Glycogen debranching enzyme (AGL) in Homo sapiens (entries 1 to 232 of 930)

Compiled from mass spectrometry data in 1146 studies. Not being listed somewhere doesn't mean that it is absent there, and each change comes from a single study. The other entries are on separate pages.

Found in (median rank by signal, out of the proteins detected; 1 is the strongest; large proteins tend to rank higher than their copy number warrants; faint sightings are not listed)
* naive pluripotent stem cells	rank 31 of 4300 (1 study)
* type 2 skeletal muscle fibers	rank 59 of 1900 (1 study)
* retina	rank 110 of 4100 (2 studies, 51 to 160)
* hepatocytes	rank 110 of 3500 (7 studies, 76 to 360)
* skeletal muscle fibers	rank 86 of 2200 (7 studies, 66 to 280)
* mammary xenograft tumor (Homo sapiens with Mus musculus)	rank 180 of 8100 (1 study)
* type 1 skeletal muscle fibers	rank 88 of 1900 (1 study)
* muscle-tendon tissue	rank 120 of 3000 (1 study)
* iris	rank 130 of 2800 (1 study)
* OCI-Ly1 cells	rank 240 of 7900 (1 study)
* soleus muscle	rank 190 of 4700 (2 studies, 150 to 220)
* right atrium	rank 200 of 5200 (2 studies, 150 to 250)
* gingival fibroblasts (Homo sapiens with Human alphaherpesvirus 1)	rank 200 of 5200 (1 study)
* skeletal muscle	rank 130 of 2100 (17 studies, middle half 71 to 150)
* hepatocyte-like cells	rank 190 of 3300 (1 study)
* iPSC-derived retinal pigment epithelium	rank 290 of 7600 (1 study)
* hepatic progenitor cells	rank 200 of 3400 (1 study)
* liver	rank 240 of 4700 (21 studies, middle half 110 to 360)
* liver spheroids	rank 230 of 3700 (2 studies, 130 to 320)
* left atrium	rank 310 of 5300 (1 study)
* left ventricle	rank 310 of 5000 (5 studies, 220 to 670)
* NCI-H1568 cells	rank 380 of 7200 (1 study)
* left atrial appendage	rank 210 of 2200 (1 study)
* right ventricle myocardium	rank 240 of 2600 (1 study)
* JJN-3 cells	rank 430 of 8400 (1 study)
* RERF-LC-KJ cells	rank 270 of 3300 (1 study)
* LM2 cells	rank 420 of 7400 (1 study)
* placenta barrier model	rank 420 of 7000 (1 study)
* Ewing sarcoma xenograft tumors (Homo sapiens with Mus musculus)	rank 380 of 5600 (1 study)
* trophectoderm-like cells	rank 470 of 8600 (1 study)
* urothelial cells (Homo sapiens with BK polyomavirus)	rank 450 of 7500 (1 study)
* urothelial cells	rank 460 of 7500 (1 study)
* heart left ventricle	rank 290 of 3100 (5 studies, 130 to 980)
* interventricular septum	rank 400 of 5400 (1 study)
* primary hepatocytes	rank 380 of 4900 (3 studies, 350 to 580)
* RC-K8 cells	rank 490 of 7800 (1 study)
* ovarian clear cell carcinoma cells	rank 440 of 6100 (1 study)
* GP2d cells	rank 450 of 6200 (1 study)
* hepatocyte spheroids	rank 330 of 3200 (3 studies, 210 to 470)
* SNU-C5 cells (Homo sapiens with Escherichia coli)	rank 560 of 9100 (1 study)
* liver microtissues	rank 220 of 1300 (1 study)
* metastatic pancreatic ductal adenocarcinoma tumor	rank 500 of 7000 (1 study)
* cervical squamous cell carcinoma cells	rank 490 of 6300 (1 study)
* left ventricle myocardium	rank 320 of 2700 (2 studies, 180 to 470)
* Burkitt lymphoma tumor	rank 430 of 4900 (1 study)
* SNU-C5 cells	rank 580 of 8000 (1 study)
* COR-L24 cells	rank 610 of 8500 (1 study)
* articular chondrocytes	rank 580 of 7200 (1 study)
* D283 Med cells	rank 680 of 9600 (1 study)
* nasal epithelium ALI culture (Homo sapiens with Severe acute respiratory syndrome coronavirus 2)	rank 460 of 4300 (1 study)
* kidney tubulointerstitium	rank 570 of 6800 (1 study)
* nasal epithelium ALI culture	rank 460 of 4300 (1 study)
* LS180 cells	rank 740 of 11000 (1 study)
* hippocampal graft (Homo sapiens with Mus musculus)	rank 620 of 7600 (1 study)
* CA1 region of hippocampus	rank 520 of 5300 (1 study)
* premotor cortex	rank 450 of 3700 (1 study)
* perirhinal cortex	rank 520 of 4900 (1 study)
* SaOS-2 cells	rank 560 of 5400 (2 studies, 380 to 740)
* pancreatic neuroendocrine neoplasm	rank 650 of 7000 (1 study)
* MDA-MB-231-LM2 cells	rank 590 of 5600 (1 study)
* THP-1 macrophages (Homo sapiens with Vaccinia virus)	rank 670 of 7200 (1 study)
* prostate tumor orthograft (Homo sapiens with Mus musculus)	rank 430 of 3000 (1 study)
* lentoid bodies	rank 750 of 8700 (1 study)
* NCI-H838 cells	rank 450 of 3100 (1 study)
* synovial membrane	rank 670 of 7000 (1 study)
* kidney tubular epithelial cells	rank 780 of 9200 (1 study)
* hESC-derived organoids	rank 690 of 7200 (1 study)
* SCaBER cells	rank 600 of 5400 (1 study)
* choroid plexus organoids	rank 660 of 6300 (1 study)
* renal proximal tubular epithelial cells (Homo sapiens with BK polyomavirus)	rank 720 of 7500 (1 study)
* meningioma	rank 330 of 1600 (2 studies, 120 to 550)
* renal proximal tubular epithelial cells	rank 730 of 7500 (1 study)
* cartilage chondrocytes	rank 460 of 3100 (1 study)
* entorhinal cortex	rank 590 of 4800 (1 study)
* heart	rank 450 of 2800 (5 studies, 240 to 970)
* NALM-6 cells	rank 780 of 8100 (1 study)
* neutrophils	rank 480 of 3100 (4 studies, 140 to 1100)
* blood neutrophils	rank 540 of 3800 (9 studies, middle half 420 to 800)
* right atrial appendage	rank 550 of 3900 (1 study)
* nasal mucosa	rank 560 of 4000 (1 study)
* HAP1 cells	rank 760 of 7000 (12 studies, middle half 470 to 1500)
* umbilical artery	rank 210 of 500 (1 study)
* organotypic epidermis	rank 760 of 6700 (1 study)
* mesangial cells	rank 780 of 6800 (1 study)
* urothelial tumor cells	rank 580 of 3700 (1 study)
* SK-MEL-28 cells	rank 980 of 11000 (1 study)
* placenta	rank 390 of 1600 (1 study)
* MDA-MB-468 cells	rank 740 of 5600 (5 studies, 340 to 1300)
* A-498 cells	rank 860 of 7400 (1 study)
* 2102Ep cells	rank 570 of 3200 (1 study)
* brain organoids (Homo sapiens with Oropouche virus)	rank 740 of 5200 (1 study)
* meninges	rank 530 of 2800 (2 studies, 470 to 600)
* UPMD2 cells	rank 580 of 3200 (1 study)
* iPSC-derived neuronal cells	rank 900 of 7600 (1 study)
* cardiac organoids	rank 750 of 5200 (2 studies, 550 to 960)
* bile	rank 470 of 2000 (2 studies, 330 to 610)
* stem cell-derived cardiomyocyte aggregates	rank 670 of 4000 (1 study)
* midbrain organoids	rank 850 of 6300 (1 study)
* retinal pigment epithelium	rank 920 of 7100 (1 study)
* A549-hACE2 cells (Homo sapiens with Severe acute respiratory syndrome coronavirus 2)	rank 900 of 6700 (1 study)
* HFFF-TERT fibroblasts (Homo sapiens with Human betaherpesvirus 5)	rank 920 of 7000 (2 studies, 800 to 1000)
* A549-hACE2 cells	rank 900 of 6700 (1 study)
* LS1034 cells	rank 980 of 7900 (1 study)
* SNU-423 cells	rank 900 of 6600 (1 study)
* SW1710 cells	rank 570 of 2500 (1 study)
* cortical organoids	rank 810 of 4900 (4 studies, 390 to 1500)
* myocardium	rank 620 of 2800 (1 study)
* CD4+CCR6+ T cells	rank 820 of 5000 (1 study)
* tumor	rank 930 of 6200 (1 study)
* HFFF2 cells (Homo sapiens with Human betaherpesvirus 5)	rank 970 of 6800 (1 study)
* trophoblast stem cells	rank 860 of 5200 (2 studies, 150 to 1600)
* fibroblasts (Homo sapiens with Murine respirovirus)	rank 1000 of 7300 (1 study)
* HFFF2 cells	rank 980 of 6700 (1 study)
* cultured breast cell line	rank 1000 of 6900 (1 study)
* cerebral cortex	rank 910 of 5500 (5 studies, 730 to 1500)
* KBM-7 cells	rank 1100 of 7500 (1 study)
* HPAC cells	rank 970 of 6100 (1 study)
* ACH-3P cells	rank 650 of 2600 (1 study)
* naive T cells	rank 940 of 5400 (1 study)
* MFM223 and MDA-MB-231 cells	rank 1100 of 6900 (1 study)
* NB1 cells	rank 1200 of 8300 (2 studies, 280 to 2100)
* iPSC-derived neural cells	rank 1200 of 8300 (1 study)
* lens	rank 410 of 980 (1 study)
* low-grade serous ovarian cancer cells	rank 760 of 3400 (1 study)
* HCCLM3 cells	rank 1000 of 5800 (1 study)
* memory T cells	rank 980 of 5500 (1 study)
* blood outgrowth endothelial cells	rank 1200 of 8300 (1 study)
* HEK293T cells (Homo sapiens with Severe acute respiratory syndrome coronavirus 2)	rank 970 of 5200 (1 study)
* iPSC-derived midbrain progenitor cells	rank 1100 of 6700 (1 study)
* Huh7 cells (Homo sapiens with SARS coronavirus)	rank 1100 of 6500 (1 study)
* peripheral blood mononuclear cells	rank 1000 of 6100 (4 studies, 400 to 3300)
* placental villi	rank 760 of 3200 (1 study)
* osteosarcoma cells	rank 1100 of 7100 (1 study)
* Ewing sarcoma cells	rank 1200 of 7300 (1 study)
* OVCAR-8 cells	rank 1100 of 6000 (3 studies, 770 to 2300)
* iPSC-derived cardiac cells	rank 1100 of 6800 (1 study)
* medulla oblongata	rank 750 of 2900 (1 study)
* pancreatic stellate cells	rank 900 of 4200 (1 study)
* prefrontal cortex	rank 570 of 1600 (3 studies, 480 to 770)
* pancreatic duct-like organoids	rank 1000 of 5200 (2 studies, 920 to 1100)
* urothelial tumoroids	rank 880 of 3800 (1 study)
* KURAMOCHI cells	rank 1000 of 5100 (1 study)
* synovial fibroblasts	rank 1100 of 6000 (1 study)
* upper respiratory tract swabs (Homo sapiens with Severe acute respiratory syndrome coronavirus 2)	rank 500 of 1200 (1 study)
* placental villi (Homo sapiens with Zika virus)	rank 820 of 3200 (1 study)
* 293T cells (Homo sapiens with Severe acute respiratory syndrome coronavirus 2)	rank 1300 of 7600 (1 study)
* bronchial epithelial cells	rank 990 of 4600 (2 studies, 770 to 1200)
* Hep3B2.1-7 cells	rank 1200 of 6600 (1 study)
* pleura	rank 1100 of 5500 (1 study)
* H4 neuroglioma cells	rank 870 of 3500 (1 study)
* Huh7 cells (Homo sapiens with MERS coronavirus)	rank 1200 of 6900 (1 study)
* endothelial colony forming cells	rank 1400 of 8300 (1 study)
* LM3 cells	rank 1100 of 5300 (1 study)
* outer annulus fibrosus	rank 580 of 1500 (1 study)
* HEK293 Flp-In cells	rank 1400 of 8400 (1 study)
* uterine fluid	rank 740 of 2400 (1 study)
* KARPAS-45 cells	rank 880 of 3400 (1 study)
* esophagus	rank 940 of 3800 (4 studies, 830 to 1600)
* visceral adipose tissue	rank 750 of 2500 (1 study)
* cardiac endothelial cells	rank 1400 of 8400 (1 study)
* kidney cortex	rank 1000 of 4600 (2 studies, 560 to 1500)
* honeycomb cyst airway	rank 920 of 3500 (1 study)
* mitral valve	rank 840 of 3000 (1 study)
* breast tumor	rank 1000 of 4400 (6 studies, 510 to 2100)
* Caco-2 cells (Homo sapiens with Severe acute respiratory syndrome coronavirus 2)	rank 1100 of 5100 (4 studies, 420 to 2100)
* A431/CCKBR cells	rank 920 of 3500 (1 study)
* osteoblasts	rank 1300 of 7100 (1 study)
* occipital artery	rank 1000 of 4200 (1 study)
* imBMEP-A cells	rank 950 of 3500 (1 study)
* ovarian carcinoma	rank 1100 of 4400 (1 study)
* sperm	rank 1100 of 4500 (6 studies, 120 to 2400)
* nucleus pulposus	rank 470 of 830 (1 study)
* chronic lymphocytic leukemia cells	rank 1000 of 3800 (3 studies, 890 to 1800)
* LNCaP AI cells	rank 1300 of 6700 (1 study)
* MOLT-4 cells	rank 1200 of 5600 (2 studies, 970 to 1500)
* pancreas	rank 1100 of 4500 (5 studies, 1000 to 1700)
* A1847 cells	rank 1100 of 4400 (1 study)
* dermal microvascular endothelial cells	rank 1300 of 6700 (2 studies, 1300 to 1400)
* 293T cells	rank 1200 of 5400 (2 studies, 1100 to 1200)
* TEX cells	rank 1300 of 6800 (1 study)
* brain	rank 1100 of 4500 (4 studies, 840 to 2000)
* colon organoids	rank 1200 of 5400 (2 studies, 600 to 1800)
* iPSC-derived cardiomyocytes	rank 1100 of 4600 (8 studies, middle half 320 to 1500)
* frontal cortex	rank 1000 of 3900 (4 studies, 520 to 1500)
* K029A cells	rank 1400 of 6600 (1 study)
* pancreatic cancer cell lines	rank 990 of 3500 (1 study)
* MRC-5 cells	rank 1300 of 5900 (1 study)
* SW620 cells	rank 1400 of 6500 (5 studies, 1300 to 2400)
* HEK293T cells	rank 1200 of 5300 (45 studies, middle half 930 to 1800)
* KM12L4a cells	rank 1300 of 5600 (1 study)
* MRC-5 cells (Homo sapiens with Simian adenovirus Y25 with Severe acute respiratory syndrome coronavirus 2)	rank 1300 of 5900 (1 study)
* T47D cells	rank 1200 of 5200 (6 studies, 440 to 2600)
* cerebellar cortex	rank 660 of 1500 (1 study)
* conventional CD4+ T cells	rank 930 of 3000 (1 study)
* anus	rank 860 of 2600 (1 study)
* low-density neutrophils	rank 970 of 3200 (1 study)
* Huh1 cells	rank 1300 of 5900 (2 studies, 320 to 2300)
* medulloblastoma tumor	rank 1600 of 8300 (1 study)
* breast	rank 1400 of 6600 (2 studies, 1100 to 1700)
* UPMM2 cells	rank 940 of 3000 (1 study)
* Ishikawa cells	rank 1300 of 5400 (2 studies, 730 to 1800)
* colon goblet cells	rank 1400 of 6800 (1 study)
* bronchial epithelial cells (Homo sapiens with Severe acute respiratory syndrome-related coronavirus)	rank 1300 of 5400 (1 study)
* pancreatic tumor	rank 1600 of 8200 (2 studies, 1500 to 1600)
* Caco-2 cells	rank 1200 of 4900 (6 studies, 540 to 2900)
* small airway	rank 900 of 2600 (1 study)
* olfactory bulb	rank 970 of 3000 (2 studies, 870 to 1100)
* iPSC-derived cardioids	rank 1200 of 4600 (1 study)
* hippocampus	rank 1200 of 4200 (3 studies, 540 to 1200)
* blastocyst	rank 1400 of 5800 (1 study)
* regulatory T cells	rank 990 of 3100 (1 study)
* SW480 and SW620 cells	rank 1100 of 3700 (1 study)
* RT-112 cells	rank 910 of 2600 (1 study)
* liver endothelial cells	rank 1600 of 8400 (1 study)
* temporal cortex	rank 1200 of 4800 (2 studies)
* CD3+ T cells	rank 1000 of 3100 (1 study)
* bronchial epithelial cells (Homo sapiens with Severe acute respiratory syndrome coronavirus 2)	rank 1300 of 5400 (1 study)
* medulloblastoma	rank 1600 of 7700 (2 studies, 1500 to 1600)
* craniopharyngioma	rank 1100 of 3600 (1 study)
* aortic endothelial cells	rank 1700 of 8600 (1 study)
* A673 cells	rank 1400 of 5900 (2 studies, 1200 to 1600)
* RKO cells	rank 1400 of 5900 (7 studies, 640 to 1800)
* mammary epithelial and breast cancer cell lines	rank 1200 of 4300 (1 study)
* sweat	rank 550 of 920 (2 studies, 550 to 560)
* dorsolateral prefrontal cortex	rank 980 of 2800 (1 study)
* Purkinje cells	rank 1100 of 3400 (1 study)
* lung endothelial cells	rank 1700 of 8500 (1 study)
* kidney	rank 1100 of 3600 (6 studies, 520 to 1900)
* embryoid bodies	rank 1600 of 7200 (1 study)
* brainstem	rank 1200 of 4000 (1 study)
* MCF7 and T47D cells	rank 1600 of 7400 (1 study)
* endometrium	rank 1200 of 4000 (1 study)